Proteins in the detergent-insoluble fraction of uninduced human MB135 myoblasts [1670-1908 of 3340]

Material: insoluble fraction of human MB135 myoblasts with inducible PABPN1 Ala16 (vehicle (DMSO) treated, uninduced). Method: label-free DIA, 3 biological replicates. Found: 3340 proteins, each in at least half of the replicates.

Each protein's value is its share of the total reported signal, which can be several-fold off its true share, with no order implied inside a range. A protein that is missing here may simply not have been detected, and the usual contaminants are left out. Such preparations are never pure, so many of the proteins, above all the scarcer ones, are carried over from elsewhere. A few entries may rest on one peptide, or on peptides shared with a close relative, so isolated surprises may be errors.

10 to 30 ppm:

| gene | name | annotated in |
| --- | --- | --- |
| ACLY | ATP-citrate synthase | cytoplasm and cytosol |
| ACOT9 | Acyl-coenzyme A thioesterase 9, mitochondrial | mitochondrion |
| ACTR1B/ACTR1A | Beta-centractin | cytoplasm and cytoskeleton |
| AKAP8 | A-kinase anchor protein 8 | nucleus and nucleolus |
| AKAP8L | A-kinase anchor protein 8-like | nucleus and pml body |
| APPL2 | DCC-interacting protein 13-beta | early endosome membrane and nucleus |
| ARFGAP2 | ADP-ribosylation factor GTPase-activating protein 2 | cytoplasm and Golgi |
| BAZ1A | Bromodomain adjacent to zinc finger domain protein 1A | nucleus |
| CCNY | Cyclin-Y | cell membrane and nucleus |
| CD2BP2 | CD2 antigen cytoplasmic tail-binding protein 2 | cytoplasm and nucleus |
| CDC42 | Cell division control protein 42 homolog | cell membrane and cytoplasm |
| CDCA2 | Cell division cycle-associated protein 2 | nucleus |
| CDK9 | Cyclin-dependent kinase 9 | nucleus and cytoplasm |
| CENPK | Centromere protein K | nucleus and chromosome |
| CENPO | Centromere protein O | nucleus and chromosome |
| CENPT | Centromere protein T | nucleus and chromosome |
| CEP152 | Centrosomal protein of 152 kDa | cytoplasm and cytoskeleton |
| CEPT1 | Choline/ethanolaminephosphotransferase 1 | endoplasmic reticulum and nucleus |
| CFAP43 | Cilia- and flagella-associated protein 43 | cell projection and cilium |
| CIZ1 | Cip1-interacting zinc finger protein | nucleus |
| CNBP | CCHC-type zinc finger nucleic acid binding protein | nucleus and cytoplasm |
| CNN2 | Calponin-2 |  |
| COMT | Catechol O-methyltransferase | cytoplasm and cell membrane |
| CPSF3 | Cleavage and polyadenylation specificity factor subunit 3 | nucleus |
| CPSF6 | Cleavage and polyadenylation specificity factor subunit 6 | nucleus and nucleoplasm |
| CPSF7 | Cleavage and polyadenylation specificity factor subunit 7 | nucleus and cytoplasm |
| CSDE1 | Cold shock domain-containing protein E1 | cytoplasm and stress granule |
| CTR9 | RNA polymerase-associated protein CTR9 homolog | nucleus |
| CYFIP1/CYFIP2 | Cytoplasmic FMR1-interacting protein 1 | cytoplasm and perinuclear region |
| DDX42 | ATP-dependent RNA helicase DDX42 | cytoplasm and nucleus |
| DHX30 | ATP-dependent RNA helicase DHX30 | cytoplasm and mitochondrion |
| DLAT | Dihydrolipoyllysine-residue acetyltransferase component of pyruvate dehydrogenase complex, mitochondrial | mitochondrion |
| DNM2/DNM1 | Dynamin-2 | cytoplasm and cytoskeleton |
| DNMT3A | DNA (cytosine-5)-methyltransferase 3A | nucleus and chromosome |
| DSP | Desmoplakin | cell junction and desmosome |
| ECH1 | Delta(3,5)-Delta(2,4)-dienoyl-CoA isomerase, mitochondrial | mitochondrion and peroxisome |
| EIF3M | Eukaryotic translation initiation factor 3 subunit M | cytoplasm |
| EIF4E | Eukaryotic translation initiation factor 4E | cytoplasm and p-body |
| EIF5B | Eukaryotic translation initiation factor 5B | cytoplasm |
| EXOSC5 | Exosome complex component RRP46 | nucleus and nucleolus |
| FERMT2 | Fermitin family homolog 2 | cytoplasm and cell cortex |
| FKBP10 | Peptidyl-prolyl cis-trans isomerase FKBP10 | endoplasmic reticulum |
| FSAF1 | 40S small subunit processome assembly factor 1 | chromosome and nucleus |
| GCN1 | Stalled ribosome sensor GCN1 | cytoplasm |
| GLRX | Glutaredoxin-1 | cytoplasm |
| GSR | Glutathione reductase, mitochondrial | mitochondrion and cytoplasm |
| GTF3C5 | General transcription factor 3C polypeptide 5 | nucleus |
| HSPA2 | Heat shock-related 70 kDa protein 2 | cytoplasm and cytoskeleton |
| IPO5 | Importin-5 | cytoplasm and nucleus |
| IPO7 | Importin-7 | cytoplasm and nucleus |
| ITGA7 | Integrin alpha-7 | membrane |
| ITGAV | Integrin alpha-V | cell membrane and cell junction |
| KDM5A | Lysine-specific demethylase 5A | nucleus and nucleolus |
| KIF13B | Kinesin-like protein KIF13B | cytoplasm and cytoskeleton |
| KIF5B | Kinesin-1 heavy chain | cytoplasm and cytoskeleton |
| LAMTOR1 | Ragulator complex protein LAMTOR1 | lysosome and late endosome membrane |
| LOXL4 | Lysyl oxidase homolog 4 | secreted and extracellular space |
| MCM6 | DNA replication licensing factor MCM6 | nucleus and chromosome |
| MDM1 | Nuclear protein MDM1 | nucleus and cytoplasm |
| MICAL2 | [F-actin]-monooxygenase MICAL2 | nucleus and cytoplasm |
| MIDEAS | Mitotic deacetylase-associated SANT domain protein | nucleus |
| MTDH | Protein LYRIC | endoplasmic reticulum and nucleus |
| MYEF2 | Myelin expression factor 2 | nucleus |
| NARS1 | Asparagine--tRNA ligase, cytoplasmic | cytoplasm |
| NME3 | Nucleoside diphosphate kinase 3 | mitochondrion and cytoplasm |
| NRF1 | Nuclear respiratory factor 1 | nucleus |
| NUCB2 | Nucleobindin-2 | Golgi and membrane |
| NUP50 | Nuclear pore complex protein Nup50 | nucleus and nuclear pore complex |
| PARP4 | Protein mono-ADP-ribosyltransferase PARP4 | cytoplasm and nucleus |
| PGD | 6-phosphogluconate dehydrogenase, decarboxylating | cytoplasm |
| PHGDH | D-3-phosphoglycerate dehydrogenase |  |
| PI4KA | Phosphatidylinositol 4-kinase alpha | cytoplasm and cell membrane |
| PINX1 | PIN2/TERF1-interacting telomerase inhibitor 1 | nucleus and nucleolus |
| PLPP3 | Phospholipid phosphatase 3 | cell membrane and basolateral cell membrane |
| PNKP | Bifunctional polynucleotide phosphatase/kinase | nucleus and chromosome |
| POP1 | Ribonucleases P/MRP protein subunit POP1 | nucleus and nucleolus |
| PRPF3 | U4/U6 small nuclear ribonucleoprotein Prp3 | nucleus |
| PSMB4 | Proteasome subunit beta type-4 | cytoplasm and nucleus |
| PSMD6 | 26S proteasome non-ATPase regulatory subunit 6 |  |
| PTBP2 | Polypyrimidine tract-binding protein 2 | nucleus |
| PYCR2 | Pyrroline-5-carboxylate reductase 2 | cytoplasm and mitochondrion |
| RAB14 | Ras-related protein Rab-14 | recycling endosome and early endosome membrane |
| RBM12B | RNA-binding protein 12B |  |
| RCSD1 | CapZ-interacting protein |  |
| RER1 | Protein RER1 | Golgi |
| RING1 | E3 ubiquitin-protein ligase RING1 | nucleus |
| RPRD1B | Regulation of nuclear pre-mRNA domain-containing protein 1B | nucleus |
| RRAS2 | Ras-related protein R-Ras2 | cell membrane and Golgi |
| SAMD1 | Sterile alpha motif domain-containing protein 1 | nucleus and chromosome |
| SBDS | Ribosome maturation protein SBDS | cytoplasm and nucleus |
| SEC23A | Protein transport protein Sec23A | cytoplasmic vesicle and copii-coated vesicle membrane |
| SFXN1 | Sideroflexin-1 | mitochondrion |
| SGCD | Delta-sarcoglycan | cell membrane and sarcolemma |
| SIRT2 | NAD-dependent protein deacetylase sirtuin-2 | nucleus and cytoplasm |
| SLC25A1 | Tricarboxylate transport protein, mitochondrial | mitochondrion |
| SLC2A1 | Solute carrier family 2, facilitated glucose transporter member 1 | cell membrane and melanosome |
| SPECC1L | Cytospin-A | cytoplasm and cytoskeleton |
| SQOR | Sulfide:quinone oxidoreductase, mitochondrial | mitochondrion |
| SRCAP | Helicase SRCAP | nucleus |
| SRM | Spermidine synthase |  |
| SRRM1 | Serine/arginine repetitive matrix protein 1 | nucleus |
| SRSF11 | Serine/arginine-rich splicing factor 11 | nucleus |
| ST13 | Hsc70-interacting protein | cytoplasm |
| STUB1 | E3 ubiquitin-protein ligase CHIP | cytoplasm and nucleus |
| SUCLA2 | Succinate--CoA ligase [ADP-forming] subunit beta, mitochondrial | mitochondrion |
| SUCLG1 | Succinate--CoA ligase [ADP/GDP-forming] subunit alpha, mitochondrial | mitochondrion |
| SYF2 | Pre-mRNA-splicing factor SYF2 | nucleus |
| TAPBP | Tapasin | endoplasmic reticulum |
| TCERG1 | Transcription elongation regulator 1 | nucleus |
| THOC5 | THO complex subunit 5 | nucleus and cytoplasm |
| TMED9 | Transmembrane emp24 domain-containing protein 9 | endoplasmic reticulum and Golgi |
| TRIM27 | Zinc finger protein RFP | nucleus and cytoplasm |
| TXNIP | Thioredoxin-interacting protein | cytoplasm and nucleus |
| UBAP2L | Ubiquitin-associated protein 2-like | nucleus and chromosome |
| UBE2D3/UBE2D2 | Ubiquitin-conjugating enzyme E2 D3 | cell membrane and endosome membrane |
| UNC45A | Protein unc-45 homolog A | cytoplasm and perinuclear region |
| USP14 | Ubiquitin carboxyl-terminal hydrolase 14 | cytoplasm and cell membrane |
| UTP25 | U3 small nucleolar RNA-associated protein 25 homolog | nucleus and nucleolus |
| VARS1 | Valine--tRNA ligase |  |
| VKORC1 | Vitamin K epoxide reductase complex subunit 1 | endoplasmic reticulum |
| ZNF865 | Zinc finger protein 865 | nucleus |

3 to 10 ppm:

| gene | protein name | annotated in |
| --- | --- | --- |
| ABCF2 | ATP-binding cassette sub-family F member 2 |  |
| ACTR5 | Actin-related protein 5 | nucleus and cytoplasm |
| AGK | Acylglycerol kinase, mitochondrial | mitochondrion |
| ALDH9A1 | 4-trimethylaminobutyraldehyde dehydrogenase | cytoplasm and cytosol |
| ARF5 | ADP-ribosylation factor 5 | Golgi and cytoplasm |
| ARL1 | ADP-ribosylation factor-like protein 1 | Golgi and membrane |
| ARMC8 | Armadillo repeat-containing protein 8 | nucleus and cytoplasm |
| ASCC3 | Activating signal cointegrator 1 complex subunit 3 | nucleus and cytoplasm |
| ATAD2B | ATPase family AAA domain-containing protein 2B | nucleus |
| BAG3 | BAG family molecular chaperone regulator 3 | nucleus and cytoplasm |
| BIRC5 | Baculoviral IAP repeat-containing protein 5 | cytoplasm and nucleus |
| BRD4 | Bromodomain-containing protein 4 | nucleus and chromosome |
| C3orf38 | Uncharacterized protein C3orf38 |  |
| CAVIN3 | Caveolae-associated protein 3 | cytoplasm and membrane |
| CD47 | Leukocyte surface antigen CD47 | cell membrane |
| CDC23 | Cell division cycle protein 23 homolog |  |
| CDC37 | Hsp90 co-chaperone Cdc37 | cytoplasm |
| CDKN2A | Cyclin-dependent kinase inhibitor 2A | cytoplasm and nucleus |
| CELF2 | CUGBP Elav-like family member 2 | nucleus and cytoplasm |
| CENPL | Centromere protein L | nucleus and chromosome |
| CENPS | Centromere protein S | nucleus and chromosome |
| CEP55 | Centrosomal protein of 55 kDa | cytoplasm and cytoskeleton |
| CHD2 | Chromodomain-helicase-DNA-binding protein 2 | nucleus |
| CHMP1A | Charged multivesicular body protein 1a | cytoplasm and endosome membrane |
| CLPX | ATP-dependent clpX-like chaperone, mitochondrial | mitochondrion |
| COL10A1 | Collagen alpha-1(X) chain | secreted and extracellular space |
| COPS4 | COP9 signalosome complex subunit 4 | cytoplasm and nucleus |
| CSE1L | Exportin-2 | cytoplasm and nucleus |
| CWC22 | Pre-mRNA-splicing factor CWC22 homolog | nucleus |
| DAPK3 | Death-associated protein kinase 3 | nucleus and pml body |
| DDX52 | Probable ATP-dependent RNA helicase DDX52 | nucleus and nucleolus |
| DNAJC8 | DnaJ homolog subfamily C member 8 | nucleus |
| EIF3J | Eukaryotic translation initiation factor 3 subunit J | cytoplasm |
| EIF4B | Eukaryotic translation initiation factor 4B |  |
| EMC1 | ER membrane protein complex subunit 1 | endoplasmic reticulum |
| EPHB2/EPHA7 | Ephrin type-B receptor 2 | cell membrane and cell projection |
| FAM162A | Protein FAM162A | mitochondrion |
| FARSA | Phenylalanine--tRNA ligase alpha subunit | cytoplasm |
| FASN | Fatty acid synthase | cytoplasm and melanosome |
| FBN1 | Fibrillin-1 | secreted and extracellular space |
| FKBP2 | Peptidyl-prolyl cis-trans isomerase FKBP2 | endoplasmic reticulum |
| G6PD | Glucose-6-phosphate 1-dehydrogenase | cytoplasm and cytosol |
| GALNT2 | Polypeptide N-acetylgalactosaminyltransferase 2 | Golgi and secreted |
| GART | Trifunctional purine biosynthetic protein adenosine-3 |  |
| GLUL | Glutamine synthetase | cytoplasm and cytosol |
| GOT2 | Aspartate aminotransferase, mitochondrial | mitochondrion and cell membrane |
| GPATCH4 | G patch domain-containing protein 4 |  |
| GTF3C4 | General transcription factor 3C polypeptide 4 | nucleus |
| HIP1 | Huntingtin-interacting protein 1 | cytoplasm and nucleus |
| IDH1 | Isocitrate dehydrogenase [NADP] cytoplasmic | cytoplasm and cytosol |
| IGF2 | Insulin-like growth factor 2 | secreted |
| IGF2BP2 | Insulin-like growth factor 2 mRNA-binding protein 2 | nucleus and cytoplasm |
| INTS1 | Integrator complex subunit 1 | nucleus |
| KCTD8/KCTD12 | BTB/POZ domain-containing protein KCTD8 | presynaptic cell membrane and postsynaptic cell membrane |
| KLC1 | Kinesin light chain 1 | cell projection and growth cone |
| KMT5C | Histone-lysine N-methyltransferase KMT5C | nucleus and chromosome |
| LEPROT | Leptin receptor gene-related protein | Golgi and endosome membrane |
| LMAN1 | Protein ERGIC-53 | endoplasmic reticulum and Golgi |
| MAOA | Amine oxidase [flavin-containing] A | mitochondrion |
| MAPK1 | Mitogen-activated protein kinase 1 | cytoplasm and cytoskeleton |
| MARCKS | Myristoylated alanine-rich C-kinase substrate | cell membrane and cytoplasm |
| MBD3 | Methyl-CpG-binding domain protein 3 | nucleus and chromosome |
| MLIP | Muscular LMNA-interacting protein | nucleus and pml body |
| MORF4L1 | Mortality factor 4-like protein 1 | nucleus |
| MRPL11 | Large ribosomal subunit protein uL11m | mitochondrion |
| MTCH1 | Mitochondrial carrier homolog 1 | mitochondrion |
| MTCH2 | Mitochondrial carrier homolog 2 | mitochondrion |
| MYH7 | Myosin-7 | cytoplasm and myofibril |
| MYO3B | Myosin-IIIb | cytoplasm and cytoskeleton |
| NDUFA8 | NADH dehydrogenase [ubiquinone] 1 alpha subcomplex subunit 8 | mitochondrion |
| NDUFS4 | NADH dehydrogenase [ubiquinone] iron-sulfur protein 4, mitochondrial | mitochondrion |
| NFYB | Nuclear transcription factor Y subunit beta | nucleus |
| NSF | Vesicle-fusing ATPase | cytoplasm |
| OAT | Ornithine aminotransferase, mitochondrial | mitochondrion |
| OCIAD1 | OCIA domain-containing protein 1 | endosome |
| PAFAH1B2 | Platelet-activating factor acetylhydrolase IB subunit alpha2 | cytoplasm |
| PBXIP1 | Pre-B-cell leukemia transcription factor-interacting protein 1 | cytoplasm and cytoskeleton |
| PGRMC2 | Membrane-associated progesterone receptor component 2 | membrane and nucleus |
| PICALM | Phosphatidylinositol-binding clathrin assembly protein | cell membrane and membrane |
| PLAU | Urokinase-type plasminogen activator | secreted |
| PLCB3 | 1-phosphatidylinositol 4,5-bisphosphate phosphodiesterase beta-3 | cytoplasm and membrane |
| POLD3 | DNA polymerase delta subunit 3 | cytoplasm and nucleus |
| POLR1C | DNA-directed RNA polymerases I and III subunit RPAC1 | nucleus and nucleolus |
| PPIL4 | Peptidyl-prolyl cis-trans isomerase-like 4 | nucleus |
| PPP2R3B | Serine/threonine-protein phosphatase 2A regulatory subunit B'' subunit beta | nucleus |
| PRKAR1A | cAMP-dependent protein kinase type I-alpha regulatory subunit | cell membrane |
| PROCR | Endothelial protein C receptor | membrane |
| PRP4K | Serine/threonine-protein kinase PRP4 homolog | nucleus and chromosome |
| PRRC2C | Protein PRRC2C | cytoplasm and stress granule |
| PSMA2 | Proteasome subunit alpha type-2 | cytoplasm and nucleus |
| PYGB | Glycogen phosphorylase, brain form |  |
| QARS1 | Glutamine--tRNA ligase | cytoplasm and cytosol |
| RAB18 | Ras-related protein Rab-18 | endoplasmic reticulum and Golgi |
| RAB21 | Ras-related protein Rab-21 | endoplasmic reticulum and Golgi |
| RBM42 | RNA-binding protein 42 | nucleus and cytoplasm |
| RBM7 | RNA-binding protein 7 | nucleus and nucleoplasm |
| RBMS2 | RNA-binding motif, single-stranded-interacting protein 2 | nucleus |
| RCOR3 | REST corepressor 3 | nucleus |
| SART3 | Spliceosome associated factor 3, U4/U6 recycling protein | nucleus and nucleoplasm |
| SCCPDH | Saccharopine dehydrogenase-like oxidoreductase |  |
| SENP7 | Sentrin-specific protease 7 | cytoplasm |
| SIN3A | Paired amphipathic helix protein Sin3a | nucleus and nucleolus |
| SLU7 | Pre-mRNA-splicing factor SLU7 | nucleus and cytoplasm |
| SPIN4 | Spindlin-4 | cytoplasm and nucleus |
| SQSTM1 | Sequestosome-1 | cytoplasmic vesicle and autophagosome |
| SRPRB | Signal recognition particle receptor subunit beta | endoplasmic reticulum |
| SUPT6H | Transcription elongation factor SPT6 | nucleus |
| TCEA1 | Transcription elongation factor A protein 1 | nucleus |
| TFRC | Transferrin receptor protein 1 | cell membrane and melanosome |
| TJP1 | Tight junction protein 1 | cell membrane and cell junction |
| TLN2 | Talin-2 | cytoplasm and cell junction |
| TMT1B | Thiol S-methyltransferase TMT1B | endoplasmic reticulum and lipid droplet |
| TNFAIP2 | Tumor necrosis factor alpha-induced protein 2 |  |
| UBE2L3 | Ubiquitin-conjugating enzyme E2 L3 | nucleus and cytoplasm |
| VAMP5 | Vesicle-associated membrane protein 5 | cell membrane and endomembrane system |
| YY1 | Transcriptional repressor protein YY1 | nucleus |
| ZFP36L1 | mRNA decay activator protein ZFP36L1 | nucleus and cytoplasm |
| ZNF362 | Zinc finger protein 362 | nucleus |